Title: FTO (Alpha-ketoglutarate-dependent dioxygenase FTO) in Bos taurus

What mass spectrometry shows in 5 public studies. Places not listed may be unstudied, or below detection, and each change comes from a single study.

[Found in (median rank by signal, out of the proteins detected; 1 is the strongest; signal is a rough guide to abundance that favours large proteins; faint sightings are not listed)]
• granulosa cells  rank 1600 of 4100 (1 study)
• submandibular gland  rank 1900 of 3100 (1 study)
• myoblasts  rank 2600 of 4800 (1 study)
• kidney  rank 2800 of 5200 (1 study)
• arcuate nucleus  rank 2600 of 4300 (1 study)